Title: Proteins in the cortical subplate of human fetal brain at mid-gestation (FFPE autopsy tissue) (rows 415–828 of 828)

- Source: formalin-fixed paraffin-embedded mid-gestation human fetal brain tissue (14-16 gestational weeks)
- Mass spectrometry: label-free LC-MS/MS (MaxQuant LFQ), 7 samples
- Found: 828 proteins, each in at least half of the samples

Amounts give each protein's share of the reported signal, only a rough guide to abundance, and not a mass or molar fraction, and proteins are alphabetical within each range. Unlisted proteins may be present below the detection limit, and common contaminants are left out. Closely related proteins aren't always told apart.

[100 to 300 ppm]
gene,description
ACTR1A,Alpha-centractin
ADD2,Beta-adducin
AFDN,Afadin
AGT,Angiotensinogen
AHSG,Alpha-2-HS-glycoprotein
ANXA6,Annexin A6
APEX1,DNA repair nuclease/redox regulator APEX1
ARL3,ADP-ribosylation factor-like protein 3
ATP5F1D,"ATP synthase F(1) complex subunit delta, mitochondrial"
ATP6V1D,V-type proton ATPase subunit D
BCAN,Brevican core protein
C3,Complement C3
CAMK2A,Calcium/calmodulin-dependent protein kinase type II subunit alpha
CBR1,Carbonyl reductase [NADPH] 1
CDC42,Cell division control protein 42 homolog
CDH2,Cadherin-2
CLIP2,CAP-Gly domain-containing linker protein 2
COX5A,"Cytochrome c oxidase subunit 5A, mitochondrial"
COX5B,"Cytochrome c oxidase subunit 5B, mitochondrial"
CS,"Citrate synthase, mitochondrial"
CTBP1,C-terminal-binding protein 1
CTNNB1,Catenin beta-1
CTSD,Cathepsin D
CYB5R3,NADH-cytochrome b5 reductase 3
DCC,Netrin receptor DCC
DCTN2,Dynactin subunit 2
DCTPP1,dCTP pyrophosphatase 1
DLST,"Dihydrolipoyllysine-residue succinyltransferase component of 2-oxoglutarate dehydrogenase complex, mitochondrial"
DNAJB2,DnaJ homolog subfamily B member 2
EPN1,Epsin-1
EZR,Ezrin
FARSA,Phenylalanine--tRNA ligase alpha subunit
FAU,Ubiquitin-like FUBI-ribosomal protein eS30 fusion protein
GARS1,Glycine--tRNA ligase
GART,Trifunctional purine biosynthetic protein adenosine-3
GNA11/GNA14,Guanine nucleotide-binding protein subunit alpha-11
GNAI2,Guanine nucleotide-binding protein G(i) subunit alpha-2
GPC1,Glypican-1
GPM6A,Neuronal membrane glycoprotein M6-a
GRB2,Growth factor receptor-bound protein 2
GSS,Glutathione synthetase
HNRNPM,Heterogeneous nuclear ribonucleoprotein M
HSDL1,Inactive hydroxysteroid dehydrogenase-like protein 1
HSPB1,Heat shock protein beta-1
HSPH1,Heat shock protein 105 kDa
IDH2,"Isocitrate dehydrogenase [NADP], mitochondrial"
IGBP1,Immunoglobulin-binding protein 1
IGSF3,Immunoglobulin superfamily member 3
ILF3,Interleukin enhancer-binding factor 3
LEMD2,LEM domain-containing protein 2
LINGO1,Leucine-rich repeat and immunoglobulin-like domain-containing nogo receptor-interacting protein 1
LSM2,U6 snRNA-associated Sm-like protein LSm2
LSM8,U6 snRNA-associated Sm-like protein LSm8
MACF1,"Microtubule-actin cross-linking factor 1, isoforms 1/2/3/4/5"
MAP1A,Microtubule-associated protein 1A
MTCL3,Microtubule cross-linking factor 3
MYG1,MYG1 exonuclease
MYH10,Myosin-10
NECAB2,N-terminal EF-hand calcium-binding protein 2
NEDD4L,E3 ubiquitin-protein ligase NEDD4-like
NONO,Non-POU domain-containing octamer-binding protein
NRCAM,Neuronal cell adhesion molecule
NTM,Neurotrimin
OLA1,Obg-like ATPase 1
OTUB1,Ubiquitin thioesterase OTUB1
PABPN1/BCL2L2,Polyadenylate-binding protein 2
PAICS,Bifunctional phosphoribosylaminoimidazole carboxylase/phosphoribosylaminoimidazole succinocarboxamide synthetase
PCMT1,Protein-L-isoaspartate(D-aspartate) O-methyltransferase
PFKP,"ATP-dependent 6-phosphofructokinase, platelet type"
PGRMC2,Membrane-associated progesterone receptor component 2
PLXNA4,Plexin-A4
PPP1CB,Serine/threonine-protein phosphatase PP1-beta catalytic subunit
PPP1CC,Serine/threonine-protein phosphatase PP1-gamma catalytic subunit
PPP1R7,Protein phosphatase 1 regulatory subunit 7
PRKAR2A,cAMP-dependent protein kinase type II-alpha regulatory subunit
PSIP1,PC4 and SFRS1-interacting protein
PSMA4,Proteasome subunit alpha type-4
PSMB3,Proteasome subunit beta type-3
PSMB4,Proteasome subunit beta type-4
PTBP2,Polypyrimidine tract-binding protein 2
Q6ZTK2,Putative uncharacterized protein LOC400499
RALY,RNA-binding protein Raly
RBBP4,Histone-binding protein RBBP4
RPL31,Large ribosomal subunit protein eL31
RPN1,Dolichyl-diphosphooligosaccharide--protein glycosyltransferase subunit 1
RPS11,Small ribosomal subunit protein uS17
RPS23,Small ribosomal subunit protein uS12
RPS26/RPS26P11,Small ribosomal subunit protein eS26
RPS3A,Small ribosomal subunit protein eS1
RPS5,Small ribosomal subunit protein uS7
RTN1,Reticulon-1
RUFY3,Protein RUFY3
SARNP,SAP domain-containing ribonucleoprotein
SCG2,Secretogranin-2
SEPTIN2,Septin-2
SFXN1,Sideroflexin-1
SH3BGRL,Adapter SH3BGRL
SLC25A6,ADP/ATP translocase 3
SOD1,Superoxide dismutase [Cu-Zn]
SUB1,Activated RNA polymerase II transcriptional coactivator p15
SYNCRIP,Heterogeneous nuclear ribonucleoprotein Q
TALDO1,Transaldolase
THY1,Thy-1 membrane glycoprotein
TMOD2,Tropomodulin-2
TOP2B,DNA topoisomerase 2-beta
TRA2A,Transformer-2 protein homolog alpha
TRA2B,Transformer-2 protein homolog beta
TSTD1,Thiosulfate:glutathione sulfurtransferase
UBE2G1,Ubiquitin-conjugating enzyme E2 G1
UFM1,Ubiquitin-fold modifier 1
UGP2,UTP--glucose-1-phosphate uridylyltransferase
YWHAB,14-3-3 protein beta/alpha

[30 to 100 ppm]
gene,name
A2M,Alpha-2-macroglobulin
AARS1,"Alanine--tRNA ligase, cytoplasmic"
AASDHPPT,L-aminoadipate-semialdehyde dehydrogenase-phosphopantetheinyl transferase
ACAT2,"Acetyl-CoA acetyltransferase, cytosolic"
ACO2,"Aconitate hydratase, mitochondrial"
ACP1,Low molecular weight phosphotyrosine protein phosphatase
ACTN4,Alpha-actinin-4
ACTR3,Actin-related protein 3
AGAP3,"Arf-GAP with GTPase, ANK repeat and PH domain-containing protein 3"
AHCY,Adenosylhomocysteinase
AKAP12,A-kinase anchor protein 12
AKR1C3/AKR1C1,Aldo-keto reductase family 1 member C3
ALCAM,CD166 antigen
ALDH2,"Aldehyde dehydrogenase, mitochondrial"
ALDH5A1,"Succinate-semialdehyde dehydrogenase, mitochondrial"
ALDH9A1,4-trimethylaminobutyraldehyde dehydrogenase
ANP32A,Acidic leucine-rich nuclear phosphoprotein 32 family member A
ANXA2/ANXA2P2,Annexin A2
AP2A2,AP-2 complex subunit alpha-2
APMAP,Adipocyte plasma membrane-associated protein
APOA1,Apolipoprotein A-I
ARL6IP5,PRA1 family protein 3
ARPC2,Actin-related protein 2/3 complex subunit 2
ARPC3,Actin-related protein 2/3 complex subunit 3
ASRGL1,Isoaspartyl peptidase/L-asparaginase
ATIC,Bifunctional purine biosynthesis protein ATIC
ATP2A2,Sarcoplasmic/endoplasmic reticulum calcium ATPase 2
ATP2B2,Plasma membrane calcium-transporting ATPase 2
ATP5F1C,"ATP synthase F(1) complex subunit gamma, mitochondrial"
ATP6V0A1,V-type proton ATPase 116 kDa subunit a 1
ATP6V1H,V-type proton ATPase subunit H
ATXN10,Ataxin-10
BLVRA,Biliverdin reductase A
BRSK1,Serine/threonine-protein kinase BRSK1
C12orf57,Protein C10
C4A/C4B,Complement C4-A
CAMK2B,Calcium/calmodulin-dependent protein kinase type II subunit beta
CAMSAP3,Calmodulin-regulated spectrin-associated protein 3
CASK,Peripheral plasma membrane protein CASK
CBX1,Chromobox protein homolog 1
CCAR2,Cell cycle and apoptosis regulator protein 2
CCT7,T-complex protein 1 subunit eta
CDH13,Cadherin-13
CENPV,Centromere protein V
CLASP2,CLIP-associating protein 2
CLIC1,Chloride intracellular channel protein 1
CLTA,Clathrin light chain A
CLU,Clusterin
CLVS2/CLVS1,Clavesin-2
CMPK1,UMP-CMP kinase
CNTN2,Contactin-2
COPA,Coatomer subunit alpha
COPG1,Coatomer subunit gamma-1
COPS8,COP9 signalosome complex subunit 8
CPNE5/CPNE9/CPNE8,Copine-5
CPSF7,Cleavage and polyadenylation specificity factor subunit 7
CRIP2,Cysteine-rich protein 2
CSNK2A1/CSNK2A3,Casein kinase II subunit alpha
CTNNA2,Catenin alpha-2
DARS1,"Aspartate--tRNA ligase, cytoplasmic"
DCLK2,Serine/threonine-protein kinase DCLK2
DCTN3,Dynactin subunit 3
DDB1,DNA damage-binding protein 1
DDOST,Dolichyl-diphosphooligosaccharide--protein glycosyltransferase 48 kDa subunit
DDX3X/DDX3Y,ATP-dependent RNA helicase DDX3X
DDX5,Probable ATP-dependent RNA helicase DDX5
DDX6,Probable ATP-dependent RNA helicase DDX6
DHX9,ATP-dependent RNA helicase A
DLG2,Disks large homolog 2
DNM3,Dynamin-3
DPP3,Dipeptidyl peptidase 3
DR1,Protein Dr1
DTD1,D-aminoacyl-tRNA deacylase 1
ECH1,"Delta(3,5)-Delta(2,4)-dienoyl-CoA isomerase, mitochondrial"
EEF1A2,Elongation factor 1-alpha 2
EFNB3,Ephrin-B3
EIF2S1,Eukaryotic translation initiation factor 2 subunit 1
EIF2S3B/EIF2S3,Eukaryotic translation initiation factor 2 subunit 3B
EIF4A3,Eukaryotic initiation factor 4A-III
EIF4B,Eukaryotic translation initiation factor 4B
EIF4H,Eukaryotic translation initiation factor 4H
EMD,Emerin
EPB41L3,Band 4.1-like protein 3
EPHA4,Ephrin type-A receptor 4
ERP44,Endoplasmic reticulum resident protein 44
ETFB,Electron transfer flavoprotein subunit beta
FAM171A2,Protein FAM171A2
FDPS,Farnesyl pyrophosphate synthase
FKBP1A,Peptidyl-prolyl cis-trans isomerase FKBP1A
FLNA,Filamin-A
FLNB,Filamin-B
FLNC,Filamin-C
FTH1,Ferritin heavy chain
FUS,RNA-binding protein FUS
G3BP2,Ras GTPase-activating protein-binding protein 2
GFAP,Glial fibrillary acidic protein
GIT1,ARF GTPase-activating protein GIT1
GLUD1/GLUD2,"Glutamate dehydrogenase 1, mitochondrial"
GNAI1,Guanine nucleotide-binding protein G(i) subunit alpha-1
GOT2,"Aspartate aminotransferase, mitochondrial"
GPHN,Gephyrin
GPRIN1,G protein-regulated inducer of neurite outgrowth 1
GSK3B,Glycogen synthase kinase-3 beta
HAGH,"Hydroxyacylglutathione hydrolase, mitochondrial"
HDGF,Hepatoma-derived growth factor
HDHD2,Haloacid dehalogenase-like hydrolase domain-containing protein 2
HNRNPAB,Heterogeneous nuclear ribonucleoprotein A/B
HPRT1,Hypoxanthine-guanine phosphoribosyltransferase
HSD17B4,Peroxisomal multifunctional enzyme type 2
HSPA12A,Heat shock 70 kDa protein 12A
IDH1,Isocitrate dehydrogenase [NADP] cytoplasmic
IMPDH2,Inosine-5'-monophosphate dehydrogenase 2
ISLR2,Immunoglobulin superfamily containing leucine-rich repeat protein 2
ISOC1,Isochorismatase domain-containing protein 1
KIF5B,Kinesin-1 heavy chain
KIF5C,Kinesin heavy chain isoform 5C
MAP1S,Microtubule-associated protein 1S
MAP7D1,MAP7 domain-containing protein 1
MARCKS,Myristoylated alanine-rich C-kinase substrate
MAT2A,S-adenosylmethionine synthase isoform type-2
MECP2,Methyl-CpG-binding protein 2
MT-CO2,Cytochrome c oxidase subunit 2
MTHFD1,"C-1-tetrahydrofolate synthase, cytoplasmic"
MYO18A,Unconventional myosin-XVIIIa
NAP1L1,Nucleosome assembly protein 1-like 1
NCAM2,Neural cell adhesion molecule 2
NCDN,Neurochondrin
NDRG1,Protein NDRG1
NDRG2,Protein NDRG2
NDRG4,Protein NDRG4
NDUFB4,NADH dehydrogenase [ubiquinone] 1 beta subcomplex subunit 4
NEO1,Neogenin
NOVA1,RNA-binding protein Nova-1
NRXN2,Neurexin-2
NUDT11/NUDT10,Diphosphoinositol polyphosphate phosphohydrolase 3-beta
PA2G4,Proliferation-associated protein 2G4
PAFAH1B1,Platelet-activating factor acetylhydrolase IB subunit beta
PAK2,Serine/threonine-protein kinase PAK 2
PCDH1,Protocadherin-1
PDAP1,28 kDa heat- and acid-stable phosphoprotein
PDXK,Pyridoxal kinase
PFDN6,Prefoldin subunit 6
PFKM,"ATP-dependent 6-phosphofructokinase, muscle type"
PIP4K2A,Phosphatidylinositol 5-phosphate 4-kinase type-2 alpha
PLD3,5'-3' exonuclease PLD3
PLEC,Plectin
PLXNA1,Plexin-A1
PMVK,Phosphomevalonate kinase
PPFIA3,Liprin-alpha-3
PPIB,Peptidyl-prolyl cis-trans isomerase B
PPP1R14B,Protein phosphatase 1 regulatory subunit 14B
PPP2CA/PPP2CB,Serine/threonine-protein phosphatase 2A catalytic subunit alpha isoform
PPP2R2A,Serine/threonine-protein phosphatase 2A 55 kDa regulatory subunit B alpha isoform
PRDX3,"Thioredoxin-dependent peroxide reductase, mitochondrial"
PRKDC,DNA-dependent protein kinase catalytic subunit
PRKRA,Interferon-inducible double-stranded RNA-dependent protein kinase activator A
PRPSAP2,Phosphoribosyl pyrophosphate synthase-associated protein 2
PSMA1,Proteasome subunit alpha type-1
PSMA7/PSMA8,Proteasome subunit alpha type-7
PSMB2,Proteasome subunit beta type-2
PSMC2,26S proteasome regulatory subunit 7
PSMC3,26S proteasome regulatory subunit 6A
PSMC5,26S proteasome regulatory subunit 8
PSMD2,26S proteasome non-ATPase regulatory subunit 2
PTBP1,Polypyrimidine tract-binding protein 1
PTPRF,Receptor-type tyrosine-protein phosphatase F
RAB5A,Ras-related protein Rab-5A
RAP1GDS1,Rap1 GTPase-GDP dissociation stimulator 1
RAP2B,Ras-related protein Rap-2b
RCC2,Protein RCC2
RDX,Radixin
RELCH,RAB11-binding protein RELCH
RHOB,Rho-related GTP-binding protein RhoB
RNH1,Ribonuclease inhibitor
RNMT,mRNA cap guanine-N(7) methyltransferase
ROBO1,Roundabout homolog 1
RPL13A/RPL13AP3,Large ribosomal subunit protein uL13
RPL14,Large ribosomal subunit protein eL14
RPL27A,Large ribosomal subunit protein uL15
RPL29,Large ribosomal subunit protein eL29
RPL4,Large ribosomal subunit protein uL4
RPL7A,Large ribosomal subunit protein eL8
RPL9,Large ribosomal subunit protein uL6
RPLP2,Large ribosomal subunit protein P2
RPS12,Small ribosomal subunit protein eS12
RPS15A,Small ribosomal subunit protein uS8
RPS21,Small ribosomal subunit protein eS21
RTCB,RNA-splicing ligase RtcB homolog
SAFB,Scaffold attachment factor B1
SCARB2,Lysosome membrane protein 2
SELENOH,Selenoprotein H
SEPTIN9,Septin-9
SERBP1,SERPINE1 mRNA-binding protein 1
SERPINB9/SERPINB8,Serpin B9
SH3GLB2,Endophilin-B2
SHPK,Sedoheptulokinase
SHTN1,Shootin-1
SLC1A3,Excitatory amino acid transporter 1
SNCA,Alpha-synuclein
SND1,Staphylococcal nuclease domain-containing protein 1
SNX12,Sorting nexin-12
SRC,Proto-oncogene tyrosine-protein kinase Src
SRGAP2/SRGAP2B/SRGAP2C,SLIT-ROBO Rho GTPase-activating protein 2
SRRM2,Serine/arginine repetitive matrix protein 2
SRSF9,Serine/arginine-rich splicing factor 9
SSRP1,FACT complex subunit SSRP1
STX12,Syntaxin-12
STX1A,Syntaxin-1A
SUGT1,Protein SGT1 homolog
SYN1,Synapsin-1
SYN3,Synapsin-3
SYNJ1,Synaptojanin-1
SYNM,Synemin
TARS1,"Threonine--tRNA ligase 1, cytoplasmic"
TCEAL3/TCEAL6/TCEAL5,Transcription elongation factor A protein-like 3
TP53BP1,TP53-binding protein 1
TPPP,Tubulin polymerization-promoting protein
TRAPPC3,Trafficking protein particle complex subunit 3
TRIM28,Transcription intermediary factor 1-beta
TRMT112,Multifunctional methyltransferase subunit TRM112-like protein
TTC9,Tetratricopeptide repeat protein 9A
TUBB6,Tubulin beta-6 chain
TUFM,"Elongation factor Tu, mitochondrial"
TXNDC17,Thioredoxin domain-containing protein 17
UBE2K,Ubiquitin-conjugating enzyme E2 K
UBXN1,UBX domain-containing protein 1
VAPA,Vesicle-associated membrane protein-associated protein A
VARS1,Valine--tRNA ligase
VGF,Neurosecretory protein VGF
VPS35,Vacuolar protein sorting-associated protein 35
WASF1,Actin-binding protein WASF1
WDR37,WD repeat-containing protein 37
XPNPEP1,Xaa-Pro aminopeptidase 1
XRCC5,X-ray repair cross-complementing protein 5
YBX1,Y-box-binding protein 1
YKT6,Synaptobrevin homolog YKT6

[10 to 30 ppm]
gene,description
AGRN,Agrin
AHNAK,Neuroblast differentiation-associated protein AHNAK
BZW2,eIF5-mimic protein 1
CAPN1,Calpain-1 catalytic subunit
CELF2,CUGBP Elav-like family member 2
CKAP4,Cytoskeleton-associated protein 4
COMT,Catechol O-methyltransferase
CSPG4,Chondroitin sulfate proteoglycan 4
DCTN4,Dynactin subunit 4
DLG4,Disks large homolog 4
EFTUD2,116 kDa U5 small nuclear ribonucleoprotein component
EIF3F,Eukaryotic translation initiation factor 3 subunit F
FGA,Fibrinogen alpha chain
FKBP2,Peptidyl-prolyl cis-trans isomerase FKBP2
FN1,Fibronectin
GAA,Lysosomal alpha-glucosidase
GET3,ATPase GET3
GSK3A,Glycogen synthase kinase-3 alpha
HMGB2,High mobility group protein B2
HSPG2,Basement membrane-specific heparan sulfate proteoglycan core protein
HYOU1,Hypoxia up-regulated protein 1
IPO9,Importin-9
IRF2BPL,Probable E3 ubiquitin-protein ligase IRF2BPL
ITIH2,Inter-alpha-trypsin inhibitor heavy chain H2
KARS1,Lysine--tRNA ligase
KIF21A,Kinesin-like protein KIF21A
LGALS3BP,Galectin-3-binding protein
LMNA,Prelamin-A/C
NCS1,Neuronal calcium sensor 1
NRBP1,Nuclear receptor-binding protein
P4HB,Protein disulfide-isomerase
PAXX,Protein PAXX
PCYOX1,Prenylcysteine oxidase 1
PDCD6IP,Programmed cell death 6-interacting protein
PFDN4,Prefoldin subunit 4
PHYHIPL,Phytanoyl-CoA hydroxylase-interacting protein-like
PLCB1,"1-phosphatidylinositol 4,5-bisphosphate phosphodiesterase beta-1"
PPAT,Amidophosphoribosyltransferase
PSMC6,26S proteasome regulatory subunit 10B
RAB21,Ras-related protein Rab-21
RAB5B,Ras-related protein Rab-5B
SERPINF1,Pigment epithelium-derived factor
SEZ6L,Seizure 6-like protein
SH3GLB1,Endophilin-B1
SIRPA/SIRPB1,Tyrosine-protein phosphatase non-receptor type substrate 1
SNRPA1,U2 small nuclear ribonucleoprotein A'
SNX27,Sorting nexin-27
SPIN1,Spindlin-1
SPTBN2,"Spectrin beta chain, non-erythrocytic 2"
STRAP,Serine-threonine kinase receptor-associated protein
SUPT16H,FACT complex subunit SPT16
SV2A,Synaptic vesicle glycoprotein 2A
SYT1,Synaptotagmin-1
TARDBP,TAR DNA-binding protein 43
U2AF2,Splicing factor U2AF 65 kDa subunit
UBE2M,NEDD8-conjugating enzyme Ubc12
UBE2O,(E3-independent) E2 ubiquitin-conjugating enzyme
VCL,Vinculin
WARS1,"Tryptophan--tRNA ligase, cytoplasmic"
WDR13,WD repeat-containing protein 13
ZNF428,Zinc finger protein 428

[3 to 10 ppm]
gene,protein
CNP,"2',3'-cyclic-nucleotide 3'-phosphodiesterase"
COL6A1,Collagen alpha-1(VI) chain
GLUL,Glutamine synthetase
MYH9,Myosin-9

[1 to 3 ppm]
symbol,description
MBP,Myelin basic protein